## Mus musculus Timm17b Mitochondrial import inner membrane translocase subunit Tim17-B [Q9Z0V7]

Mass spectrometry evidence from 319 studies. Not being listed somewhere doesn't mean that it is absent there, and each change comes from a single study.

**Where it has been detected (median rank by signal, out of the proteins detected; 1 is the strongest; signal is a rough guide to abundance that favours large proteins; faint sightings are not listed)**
  blood myeloid cells; rank 360 of 6000 (1 study)
  hepatoma cells; rank 670 of 8600 (1 study)
  adipose tissue; rank 720 of 6500 (1 study)
  hepatocytes; rank 1100 of 6600 (3 studies, 740 to 2900)
  pancreatic islets; rank 1400 of 8500 (2 studies, 1300 to 1500)
  ovary; rank 1400 of 7900 (1 study)
  left ventricle; rank 1200 of 5100 (2 studies, 930 to 1400)
  GT1-7 cells; rank 1300 of 3700 (1 study)
  gastric epithelial cells; rank 1400 of 4400 (1 study)
  right ventricle; rank 1500 of 4900 (1 study)
  brown adipose tissue; rank 1600 of 5300 (6 studies, 1300 to 1800)
  intestinal epithelial cells; rank 1900 of 7300 (1 study)
  sperm; rank 1400 of 3800 (2 studies, 860 to 1900)
  hematopoietic progenitor cells; rank 1900 of 6600 (1 study)
  small intestine epithelium; rank 1700 of 4900 (1 study)
  Hepa 1-6 cells; rank 1900 of 6100 (2 studies, 1400 to 2400)
  kidney tubules; rank 1900 of 6100 (2 studies)
  γδT17 cells; rank 2000 of 6100 (1 study)
  NSC-34 cells; rank 2000 of 6300 (1 study)
  cortex; rank 2100 of 6700 (1 study)
  liver-recruited macrophages; rank 1700 of 4600 (1 study)
  cancer-associated fibroblasts; rank 2000 of 5500 (1 study)
  leukemia stem cells; rank 2200 of 6100 (2 studies, 2100 to 2300)
  skeletal muscle fibers; rank 1200 of 1800 (1 study)
  C2C12 myotubes; rank 2000 of 5300 (2 studies, 740 to 3300)
  gastrocnemius muscle; rank 1800 of 4100 (3 studies, 1300 to 3600)
  liver; rank 2100 of 5500 (54 studies, middle half 1600 to 2800)
  spermatocytes; rank 2400 of 7000 (1 study)
  pancreas; rank 2500 of 7400 (2 studies)
  cortical neurons; rank 2200 of 6000 (5 studies, 1400 to 4500)
  Th17 cells; rank 1600 of 3100 (1 study)
  heart; rank 2000 of 4600 (18 studies, middle half 1700 to 2500)
  IMG microglial cells; rank 2500 of 7700 (2 studies, 2400 to 2600)
  CD4+ T cells; rank 2500 of 7200 (4 studies, 2100 to 3500)
  kidney; rank 2300 of 6200 (14 studies, middle half 1800 to 3200)
  primary hepatocytes; rank 2100 of 4900 (2 studies, 1400 to 2700)
  dentate gyrus; rank 2000 of 4700 (1 study)
  gonadal white adipocytes; rank 2600 of 7600 (1 study)
  splenic red pulp macrophages; rank 2400 of 6400 (1 study)
  MEF cells; rank 2200 of 5100 (1 study)
  spleen; rank 2700 of 8100 (7 studies, 1900 to 5100)
  CGR8 cells; rank 2300 of 6000 (1 study)
  CD8+ T cells; rank 2500 of 6800 (10 studies, middle half 2000 to 3000)
  small intestine; rank 2500 of 6900 (1 study)
  primary neurons; rank 2900 of 9200 (1 study)
  soleus muscle; rank 2200 of 4900 (4 studies, 1400 to 2900)
  Neuro-2a cells; rank 2700 of 7200 (2 studies, 2000 to 3400)
  activated CD4+ T cells; rank 2100 of 4400 (1 study)
  distal colon; rank 2400 of 6000 (1 study)
  colon epithelium (Mus musculus with Citrobacter rodentium); rank 2500 of 6300 (1 study)
  mast cells; rank 2600 of 6600 (1 study)
  proximal colon; rank 2500 of 5900 (1 study)
  peritoneal macrophages; rank 2700 of 6800 (1 study)
  marginal zone B cells; rank 2300 of 4900 (1 study)
  splenic marginal zone B cells; rank 2300 of 4900 (1 study)
  AML12 cells; rank 2500 of 5800 (2 studies, 2200 to 2800)
  microglia; rank 2800 of 7000 (5 studies, 2300 to 4900)
  Paneth cells (Mus musculus with Salmonella enterica); rank 2300 of 4600 (1 study)
  ileum; rank 2700 of 6100 (1 study)
  embryonic cerebral cortex; rank 2700 of 6200 (2 studies, 1900 to 3400)
  astrocytes; rank 2900 of 6800 (2 studies, 1500 to 4300)
  Y1 cells; rank 2000 of 3400 (1 study)
  hippocampal neurons; rank 3100 of 8000 (1 study)
  intestinal organoids; rank 2600 of 5300 (2 studies, 2200 to 3000)
  embryonic fibroblasts; rank 2900 of 6700 (15 studies, middle half 2400 to 3500)
  spinal cord macrophages; rank 3200 of 8400 (1 study)
  cardiac outflow tract; rank 2800 of 6200 (1 study)
  N9 microglia; rank 2900 of 6300 (1 study)
  brain endothelial cells; rank 2700 of 5500 (3 studies, 2400 to 3200)
  Paneth cells; rank 2500 of 4600 (1 study)
  LM3 cells; rank 2800 of 5800 (1 study)
  C2C12 cells; rank 2800 of 6100 (2 studies, 2400 to 3300)
  cultured microglia; rank 3100 of 7000 (1 study)
  colon; rank 3500 of 8800 (3 studies, 2600 to 4000)
  pluripotent stem cells; rank 3100 of 7000 (1 study)
  blastocyst; rank 2700 of 5200 (2 studies, 2500 to 2900)
  B cells; rank 2900 of 6000 (1 study)
  embryonic stem cells; rank 2800 of 5500 (16 studies, middle half 2000 to 3100)
  NIH-3T3 cells; rank 3000 of 6200 (2 studies, 2300 to 3700)
  thymus; rank 3400 of 7900 (2 studies, 2700 to 4000)
  Hoxb8-derived macrophages; rank 2700 of 5100 (2 studies, 2500 to 2900)
  cortical astrocytes; rank 3100 of 6500 (1 study)
  jejunum; rank 3400 of 7600 (2 studies, 3300 to 3500)
  Pfa1 cells; rank 2500 of 4100 (1 study)
  calvarial osteoblasts; rank 2800 of 4800 (1 study)
  MH22a cells; rank 3200 of 6300 (1 study)
  skeletal muscle; rank 2800 of 4600 (5 studies, 1500 to 3900)
  cardiomyocytes; rank 3100 of 5800 (2 studies, 3000 to 3200)
  kidney glomerulus; rank 3800 of 8800 (1 study)
  stomach; rank 3700 of 8000 (2 studies, 3100 to 4300)
  cytotoxic T cells; rank 3300 of 6700 (4 studies, 3200 to 4000)
  BV-2 cells; rank 3700 of 8100 (1 study)
  spinal cord neural stem cells; rank 3000 of 5400 (1 study)
  lineage-negative bone marrow cells; rank 2600 of 4000 (1 study)
  brain; rank 3400 of 6800 (14 studies, middle half 3000 to 4200)
  subcutaneous adipose tissue; rank 3900 of 8700 (1 study)
  cortical neurons (Mus musculus with West Nile virus); rank 2900 of 4800 (1 study)
  fibroblasts; rank 3800 of 7900 (1 study)
  visceral adipose tissue; rank 4000 of 8700 (1 study)
  lung; rank 3900 of 8400 (5 studies, 3100 to 5300)
  spinal cord stem cell cultures; rank 3000 of 4900 (1 study)
  retinal progenitor cells; rank 3000 of 4700 (1 study)
  muscle stem cells; rank 3300 of 5900 (2 studies, 2500 to 4100)
  glomerulus; rank 2800 of 4200 (1 study)
  bone marrow pro/pre-B cells; rank 2800 of 4200 (1 study)
  spermatogonia; rank 3700 of 7300 (1 study)
  epididymal white adipose tissue; rank 3300 of 5900 (2 studies, 2900 to 3800)
  cerebellum; rank 3700 of 7000 (2 studies, 3400 to 3900)
  striatum; rank 3900 of 7800 (3 studies, 3300 to 3900)
  activated B cells; rank 3900 of 7800 (2 studies, 3000 to 4900)
  hippocampus; rank 3700 of 6800 (5 studies, 1600 to 5300)
  blood progenitor cells; rank 4100 of 8300 (1 study)
  gastruloids; rank 3200 of 5000 (1 study)
  immortalized macrophages; rank 3200 of 4900 (1 study)
  preCFU-E bone marrow progenitors; rank 3000 of 4400 (1 study)
  retina; rank 3500 of 5800 (5 studies, 2800 to 4500)
  spleen B cells; rank 3500 of 5900 (2 studies, 3000 to 4000)
  heart left ventricle; rank 3300 of 5100 (2 studies)
  bone marrow-derived macrophages; rank 3700 of 6300 (3 studies, 2800 to 5400)
  T cells; rank 3600 of 6100 (3 studies, 2800 to 3800)
  Th2 cells; rank 3900 of 7200 (2 studies, 3800 to 4100)
  neural retina; rank 3400 of 5300 (1 study)
  colon epithelial cells; rank 3300 of 4700 (5 studies, 2000 to 5000)
  round spermatids; rank 3800 of 6100 (2 studies, 3500 to 4000)
  testis; rank 4300 of 7800 (4 studies, 1800 to 6700)
  embryo head; rank 4200 of 7400 (1 study)
  prefrontal cortex; rank 3700 of 5700 (2 studies, 3100 to 4300)
  thoracic aorta; rank 4400 of 7900 (1 study)
  paw skin; rank 4100 of 6900 (2 studies, 3900 to 4200)
  diaphragm; rank 3900 of 6100 (1 study)
  primary myoblasts; rank 3500 of 5000 (2 studies, 2800 to 4200)
  posterior presomitic mesoderm; rank 4300 of 7400 (1 study)
  lung fibroblasts; rank 4300 of 7100 (1 study)
  ML-1 cells; rank 4300 of 7000 (1 study)
  sciatic nerve; rank 4300 of 7000 (3 studies, 3100 to 4800)
  lymph node T cells; rank 4300 of 7000 (1 study)
  intestine; rank 4700 of 8000 (1 study)
  Ba/F3 cells; rank 4000 of 5700 (1 study)
  tenocytes; rank 4200 of 6200 (1 study)
  anterior presomitic mesoderm; rank 4700 of 7500 (1 study)
  somites; rank 4800 of 7500 (1 study)
  bone marrow inflammatory monocytes; rank 4600 of 6700 (1 study)
  dorsal root ganglion; rank 5300 of 8800 (2 studies, 5000 to 5600)
  thalamus; rank 5400 of 8800 (1 study)
  MIN6 cells; rank 5400 of 8300 (1 study)
  cerebral cortex; rank 6000 of 8600 (1 study)

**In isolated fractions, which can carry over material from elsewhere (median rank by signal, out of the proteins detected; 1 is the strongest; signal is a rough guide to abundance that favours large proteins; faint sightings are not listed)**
  brown adipocytes, mitochondria; rank 560 of 3200 (1 study)
  C2C12 cells, nucleus; rank 960 of 5800 (1 study)
  hippocampus, synaptosomes; rank 730 of 3000 (1 study)
  GT1-7 cells, mitochondria; rank 890 of 3400 (1 study)
  brain microvessels, microvascular fragments; rank 1600 of 9100 (1 study)
  GT1-7 cells, light organelle pellet; rank 980 of 3500 (1 study)
  bone marrow, membranes; rank 1500 of 8500 (1 study)
  mesothelial cells, membranes; rank 1500 of 6000 (1 study)

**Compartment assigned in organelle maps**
  mitochondrion; cortical neurons, kidney, liver, tibialis anterior muscle, E14TG2a cells

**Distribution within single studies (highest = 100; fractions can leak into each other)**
  blastocyst 100, morula 25, late 1-cell embryo 12, MII oocytes 12, down to late 2-cell embryo 9
  liver 100, kidney 92, brain 42
  dorsal spinal cord 100, paw skin 68, dorsal root ganglion 52, sciatic nerve 34
  fractions of 4T1 cells: 2800 g pellet 100, blebbisomes 79, motile vesicles 25, large extracellular vesicles 16

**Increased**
  primary B cells from mouse lymph nodes; activated vs naive: 1.6× (n=3)
  B cells purified from lymph nodes of adult C57BL/6 mice; anti-IgM + IL-4 (40 h) vs naive: 1.6× (n=3)
  primary CD4+ T cells from mice transduced with an empty vector; CD3/CD28 activation for 48 h vs non-stimulated, empty vector: 1.5× (n=4)
  cultured mouse cells with mutant ZNG1 vs cultured mouse cells with wild-type ZNG1; ZNG1 mutant vs wild type, both with Beng50: 1.8× (n=4)
  mouse embryonic fibroblasts and early iPSC colonies during reprogramming with Yamanaka factors; CYLD-deficient vs wild-type, day 3 of reprogramming: 1.5× (n=3)
  mouse embryonic fibroblasts and early iPSC colonies during reprogramming with Yamanaka factors; CYLD-deficient vs wild-type, day 4 of reprogramming: 1.6× (n=3)
  gastrocnemius muscle of adult male mice; muscle-specific Taz knockout vs wild type, both on high-fat diet with fish oil: 1.7× (n=4)
  gastrocnemius muscle of adult male mice; COX10 knockout vs wild type: 1.6× (n=3)
  mitochondria isolated from liver of adult C3H/HeJ mice; DEN-induced tumor vs saline-treated liver: 1.6× (n=8)
  liver of male C57BL/6 mice; NPLC0393 vs no NPLC0393, both with CCl4: 1.3× (n=3)
  liver of mice; liver-specific Lonp1 knockout vs wild type: 1.8× (n=3)
  mouse oocytes and preimplantation embryos; morula vs 8-cell embryo: 2.4× (n=3)
  primary hepatocytes isolated from liver of adult male C57BL/6NTac mice and 2D-cultured vs liver of adult male C57BL/6NTac mice; 24 h 2D culture of primary hepatocytes vs whole liver: 2.3× (n=8)
  sorted male germ cells from mouse testis; round spermatids vs late diplotene spermatocytes: 1.7× (n=3)
  subcutaneous white adipose tissue of male C57BL/6J mice; cold (5 °C) vs thermoneutral (30 °C), 3 weeks: 2× (n=5)

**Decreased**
  splenic CD23+ B cells from mice, purified and stimulated in vitro; TLR9 ligand added vs none, in wild-type B cells stimulated with anti-IgM and anti-CD40: 1.5× (n=4)
  splenic CD23+ B cells from mice, purified and stimulated in vitro; TLR9 ligand added vs none, in Rock1 knockout B cells stimulated with anti-IgM and anti-CD40: 1.4× (n=4)
  in vitro activated cytotoxic T lymphocytes from mouse, maintained in IL-2; Usp30 knockout vs wild type, IL-2 maintained: 8.4× (n=4)
  in vitro activated cytotoxic T lymphocytes from mouse, maintained in IL-2; Usp30 knockout vs wild type, both restimulated with anti-CD3 for 4.5 h: 4.7× (n=4)
  in vitro activated cytotoxic T lymphocytes from mouse, maintained in IL-2; Usp30 knockout vs wild type, both restimulated with anti-CD3 for 4.5 h plus cycloheximide: 6.7× (n=4)
  mouse E14Tg2a embryonic stem cells; serum/LIF steady state vs 2iL ground state: quantified only in 2iL ground state (n=3)
  heart tissue of mice; heterozygous Chchd10 mutant knock-in vs wild type: 1.5× (n=4)
  NP-40 soluble fraction of left ventricles of 14-17 week old mice; Rbm20 P635L knock-in vs wild type: 1.6× (n=6)
  NP-40 soluble fraction of left ventricles of 14-17 week old mice; Rbm20 R636Q knock-in vs wild type: 1.8× (n=6)
  immortalized mouse macrophages (wild type); LPS (6 h) vs untreated: 2.5× (n=3)
  immortalized mouse macrophages (wild type); LPS (24 h) vs untreated: 2.5× (n=3)
  immortalized mouse macrophages with CRISPR MARCKS knockout; LPS (6 h) vs untreated, in MARCKS knockout cells: 2.9× (n=3)
  immortalized mouse macrophages with CRISPR MARCKS knockout; LPS (24 h) vs untreated, in MARCKS knockout cells: 2.7× (n=3)
  liver of mice; high-fat diet vs normal chow diet: 1.7× (n=8)
  oocytes isolated from mouse ovaries; postnatal day 15 vs day 10: quantified only in P10 (n=6)

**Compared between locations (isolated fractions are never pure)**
  Mus musculus; dorsal spinal cord vs dorsal root ganglia: 1.9× higher (n=6)
  Mus musculus; kidney vs brain: 2.2× higher (n=2)
  Mus musculus; liver vs brain: 2.4× higher (n=2)

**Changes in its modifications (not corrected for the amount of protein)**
  T155 phosphorylation (Q9Z0V7): mouse 3T3-L1 adipocytes differentiated in culture; chronic insulin vs untreated, both insulin-stimulated: 4.3× lower (n=4)
  T155 phosphorylation (Q9Z0V7): mouse 3T3-L1 adipocytes differentiated in culture; dexamethasone vs untreated, both insulin-stimulated: 1.7× lower (n=4)
  T155 phosphorylation (Q9Z0V7): mouse 3T3-L1 adipocytes differentiated in culture; chronic insulin vs untreated, both unstimulated: 6.9× lower (n=4)
  T155 phosphorylation (Q9Z0V7): mouse 3T3-L1 adipocytes differentiated in culture; dexamethasone vs untreated, both unstimulated: 2.6× lower (n=4)